# Mus musculus Transmembrane emp24 domain-containing protein 4 (Tmed4) (entries 1 to 181 of 362)

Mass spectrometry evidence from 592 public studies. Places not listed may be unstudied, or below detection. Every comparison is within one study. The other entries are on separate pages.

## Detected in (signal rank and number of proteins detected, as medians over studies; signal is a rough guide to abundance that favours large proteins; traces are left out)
pancreatic islets; rank 240 of 5700 (6 studies, 90 to 620)
pancreatic beta cells; rank 250 of 2700 (2 studies, 180 to 320)
MIN6 cells; rank 480 of 5600 (2 studies, 320 to 640)
gonadal white adipocytes; rank 590 of 7600 (1 study)
pancreatic epithelial cells; rank 590 of 5400 (1 study)
mammary xenograft tumor (Homo sapiens with Mus musculus); rank 730 of 8100 (1 study)
adipose tissue; rank 660 of 6500 (1 study)
Neuro-2a cells; rank 680 of 6900 (3 studies, 440 to 1300)
Paneth cells (Mus musculus with Salmonella enterica); rank 560 of 4600 (1 study)
pancreas; rank 710 of 7000 (3 studies, 570 to 1200)
inhibitory forebrain neurons; rank 540 of 3800 (1 study)
forebrain excitatory neurons; rank 610 of 4700 (1 study)
Paneth cells; rank 620 of 4600 (1 study)
liver-recruited macrophages; rank 640 of 4600 (1 study)
cerebral microvessels; rank 470 of 2300 (1 study)
small intestine; rank 780 of 6000 (2 studies, 240 to 1300)
superior mesenteric artery; rank 540 of 2400 (1 study)
renal proximal tubule cells; rank 490 of 2000 (1 study)
gonadal white adipose tissue; rank 360 of 1000 (1 study)
cultured microglia; rank 940 of 7000 (1 study)
intestinal villus; rank 370 of 1000 (1 study)
kidney tubules; rank 900 of 6100 (2 studies, 820 to 980)
podocytes; rank 860 of 5500 (2 studies, 820 to 900)
intestinal crypt (Paneth cell-enriched); rank 370 of 1000 (1 study)
cancer-associated fibroblasts; rank 890 of 5500 (1 study)
hematopoietic progenitor cells; rank 990 of 6600 (1 study)
prostate; rank 680 of 3100 (2 studies, 620 to 740)
round spermatids; rank 980 of 6100 (2 studies, 700 to 1300)
thoracic aorta; rank 1100 of 7900 (1 study)
intestinal epithelial cells; rank 1100 of 7300 (1 study)
sperm; rank 830 of 4200 (3 studies, 790 to 1200)
tenocytes; rank 1000 of 6200 (1 study)
intestine; rank 1000 of 6000 (4 studies, 700 to 1400)
hepatoma cells; rank 1200 of 8600 (1 study)
subcutaneous adipose tissue; rank 1300 of 8700 (1 study)
cortical cultures (Mus musculus with Human alphaherpesvirus 1); rank 860 of 4100 (1 study)
brown adipose tissue; rank 950 of 4500 (10 studies, middle half 870 to 1200)
pancreatic cancer cells; rank 1200 of 7100 (1 study)
Purkinje cells; rank 750 of 2600 (1 study)
brain endothelial cells; rank 960 of 4300 (5 studies, 410 to 1400)
jejunum; rank 1300 of 7600 (2 studies, 990 to 1600)
visceral adipose tissue; rank 1400 of 8700 (1 study)
sublingual gland; rank 960 of 3900 (1 study)
gastric epithelial cells; rank 1000 of 4400 (1 study)
GT1-7 cells; rank 950 of 3700 (1 study)
colon epithelium (Mus musculus with Citrobacter rodentium); rank 1200 of 6300 (1 study)
lacrimal gland; rank 600 of 1500 (1 study)
testis; rank 1100 of 5200 (9 studies, middle half 960 to 1400)
bone marrow inflammatory monocytes; rank 1300 of 6700 (1 study)
intestinal crypts; rank 990 of 3800 (2 studies, 220 to 1800)
Y1 cells; rank 940 of 3400 (1 study)
stomach; rank 1400 of 7700 (3 studies, 1200 to 1600)
dorsal root ganglion; rank 1400 of 7900 (3 studies, 1000 to 1600)
cortical cultures; rank 1100 of 4200 (1 study)
epididymal white adipose tissue; rank 1200 of 4800 (5 studies, 950 to 2000)
spermatocytes; rank 1400 of 7000 (1 study)
subcutaneous white adipose tissue; rank 1300 of 6100 (3 studies, 1100 to 1400)
intestinal organoids; rank 1200 of 4600 (3 studies, 940 to 1400)
ovary; rank 1400 of 6900 (2 studies, 1200 to 1600)
gonadal adipose tissue; rank 1400 of 6400 (1 study)
kidney; rank 1300 of 5100 (26 studies, middle half 1000 to 1500)
spinal cord macrophages; rank 1600 of 8400 (1 study)
bone marrow-derived macrophages; rank 1400 of 6100 (9 studies, middle half 1300 to 1700)
Hoxb8-derived neutrophils; rank 1100 of 3900 (1 study)
IMG microglial cells; rank 1600 of 7700 (2 studies, 1100 to 2100)
bone marrow-derived dendritic cells (Mus musculus with Murine coronavirus); rank 900 of 2600 (1 study)
submandibular gland; rank 1100 of 3900 (1 study)
large intestine; rank 1500 of 7300 (1 study)
cardiomyocytes; rank 1400 of 5800 (2 studies, 1100 to 1600)
BV-2 cells; rank 1400 of 6100 (4 studies, 1300 to 3900)
proximal colon; rank 1400 of 5900 (1 study)
astrocytes; rank 1500 of 6800 (2 studies, 470 to 2600)
primary hepatocytes; rank 1300 of 4900 (2 studies, 960 to 1600)
splenic red pulp macrophages; rank 1500 of 6400 (1 study)
soleus muscle; rank 1300 of 4900 (4 studies, 960 to 2100)
hippocampal CA pyramidal cell layer; rank 1100 of 3800 (1 study)
tendon; rank 1000 of 3000 (2 studies, 930 to 1100)
cortex; rank 1500 of 6700 (1 study)
kidney (Mus musculus with Mouse kidney parvovirus); rank 860 of 2100 (1 study)
hepatocytes; rank 1400 of 5300 (4 studies, 820 to 2900)
ileum; rank 1200 of 3800 (2 studies, 870 to 1500)
circle of Willis; rank 1200 of 4000 (1 study)
reprogrammed hepatocytes; rank 1200 of 3800 (1 study)
microglia; rank 1500 of 5600 (10 studies, middle half 970 to 1700)
Hoxb8 progenitor cells; rank 1400 of 4800 (1 study)
EpH4 cells; rank 840 of 1800 (1 study)
glomerulus; rank 1300 of 4200 (5 studies, 750 to 2000)
right ventricle; rank 1400 of 4900 (3 studies, 1200 to 2100)
peritoneal macrophages; rank 1700 of 6800 (1 study)
left ventricle; rank 1400 of 4800 (5 studies, 840 to 2400)
Th17 cells; rank 1600 of 6000 (1 study)
C2C12 myotubes; rank 1300 of 3800 (3 studies, 780 to 1900)
pancreatic cancer organoids; rank 1500 of 5100 (1 study)
dorsal root ganglion macrophages; rank 900 of 1900 (1 study)
B16 cells; rank 1600 of 5600 (1 study)
cone photoreceptors; rank 700 of 1100 (1 study)
Hepa 1-6 cells; rank 1600 of 6100 (2 studies, 1400 to 1900)
distal colon; rank 1600 of 6000 (1 study)
small intestine epithelium; rank 1400 of 4200 (2 studies, 610 to 2100)
bone marrow-derived dendritic cells; rank 1100 of 2900 (2 studies, 830 to 1400)
liver; rank 1500 of 4800 (88 studies, middle half 1200 to 1800)
forebrain; rank 1800 of 7600 (1 study)
kidney glomerulus; rank 2000 of 8800 (1 study)
dentate gyrus granule cell layer; rank 1300 of 3700 (1 study)
3T3-L1 adipocytes; rank 1200 of 3000 (1 study)
skeletal muscle fibers; rank 940 of 1800 (1 study)
cardiac outflow tract; rank 1700 of 6200 (1 study)
primary myoblasts; rank 1600 of 5000 (2 studies, 1300 to 1800)
cardiac endothelial cells; rank 1000 of 2100 (1 study)
mixed forebrain culture; rank 1300 of 3300 (1 study)
cornea; rank 740 of 1100 (1 study)
pericytes; rank 1600 of 5000 (1 study)
lung fibroblasts; rank 1900 of 7100 (1 study)
cecal submucosal edema; rank 1000 of 2100 (1 study)
MEF cells; rank 1600 of 5100 (1 study)
sciatic nerve; rank 1800 of 6700 (4 studies, 1400 to 3100)
BMA3.1A7 cells; rank 1700 of 5500 (1 study)
bEnd.3 cells; rank 1700 of 5300 (2 studies, 1400 to 1900)
J774A.1 cells; rank 1800 of 5900 (1 study)
mIMCD-3 cells; rank 1600 of 5100 (2 studies, 560 to 2700)
fibroblasts; rank 2100 of 7900 (1 study)
aorta; rank 1500 of 4200 (2 studies, 1100 to 1900)
alveolar type 2 cells; rank 1400 of 3700 (1 study)
cortical neurons; rank 1800 of 6000 (5 studies, 790 to 2900)
colon; rank 1400 of 3400 (11 studies, middle half 1300 to 1700)
AML12 cells; rank 1500 of 4100 (3 studies, 1300 to 1800)
neuroblastoma tumor; rank 2200 of 8200 (2 studies, 1400 to 3000)
skeletal muscle; rank 1500 of 3700 (10 studies, middle half 1400 to 1500)
glomerular endothelial cells; rank 1500 of 4000 (1 study)
cerebellum; rank 1900 of 6000 (7 studies, 1300 to 3700)
granulosa cells; rank 1400 of 3200 (1 study)
embryonic fibroblasts; rank 1900 of 5900 (20 studies, middle half 1500 to 2900)
left atrium; rank 1800 of 5300 (2 studies, 1600 to 2000)
macrophages; rank 1800 of 5500 (2 studies, 1400 to 2300)
right atrium; rank 1900 of 5500 (2 studies, 1600 to 2100)
full-grown oocytes; rank 1600 of 4200 (1 study)
tibialis anterior muscle; rank 1200 of 2400 (2 studies, 870 to 1600)
RAW264.7 cells; rank 1800 of 5100 (4 studies, 400 to 2800)
paw skin; rank 2100 of 6900 (2 studies, 2000 to 2200)
lung adenocarcinoma cells; rank 1900 of 5500 (1 study)
glomeruli; rank 2500 of 9700 (1 study)
pulmonary artery smooth muscle cells; rank 1200 of 2200 (1 study)
calvarial osteoblasts; rank 1800 of 4800 (1 study)
embryonic cerebral cortex; rank 2000 of 6200 (2 studies, 1700 to 2300)
heart left ventricle; rank 1800 of 4600 (4 studies, 1400 to 2700)
small cell lung cancer cells; rank 2000 of 5700 (1 study)
hypothalamus; rank 2100 of 6300 (5 studies, 1700 to 2400)
lymph node fibroblastic reticular cells; rank 1400 of 2800 (1 study)
preosteoclasts; rank 1900 of 5600 (1 study)
neural retina; rank 2100 of 6200 (2 studies, 1700 to 2400)
spinal cord stem cell cultures; rank 1800 of 4900 (1 study)
primary neurons; rank 2500 of 9200 (1 study)
neocortex; rank 1900 of 5100 (1 study)
cortical astrocytes; rank 2100 of 6500 (1 study)
quadriceps muscle; rank 1700 of 4200 (2 studies, 1500 to 1900)
mesangial cells; rank 1600 of 3500 (1 study)
lineage-negative bone marrow cells; rank 1700 of 4000 (1 study)
lung; rank 2000 of 5700 (19 studies, middle half 1500 to 2300)
NIH-3T3 cells; rank 1900 of 5300 (6 studies, 1400 to 2900)
nucleus pulposus; rank 1800 of 4300 (1 study)
fetal liver HSPCs; rank 1700 of 3800 (1 study)
LLC cells; rank 2000 of 5500 (1 study)
liver sinusoidal endothelial cells; rank 2200 of 6500 (1 study)
retina; rank 1800 of 4500 (9 studies, middle half 1400 to 2000)
thalamus; rank 2600 of 8800 (1 study)
thymus; rank 2500 of 7900 (2 studies, 2400 to 2500)
heart; rank 1700 of 3900 (27 studies, middle half 1400 to 1900)
skin; rank 2100 of 5500 (2 studies, 1600 to 2500)
alveolar macrophages; rank 1800 of 4000 (1 study)
CD4+ T cells; rank 2400 of 7100 (6 studies, 1700 to 4500)
mast cells; rank 2300 of 6600 (1 study)
Hoxb8-derived macrophages; rank 2100 of 5100 (2 studies, 1800 to 2400)
muscle stem cells; rank 2200 of 5900 (2 studies, 1300 to 3200)
spinal cord; rank 2100 of 5300 (2 studies, 1900 to 2400)
peritoneal mast cells; rank 2000 of 4700 (1 study)
neural stem cells; rank 1900 of 4000 (3 studies, 1400 to 2400)
cortical GFP-negative cells; rank 1800 of 3900 (2 studies, 1600 to 2000)
lung tumor; rank 2100 of 5000 (2 studies, 2000 to 2100)
C2C12 cells; rank 2300 of 6100 (2 studies, 1400 to 3200)
forearm bone; rank 2400 of 6400 (1 study)
peritoneal exudate cells; rank 2000 of 4700 (1 study)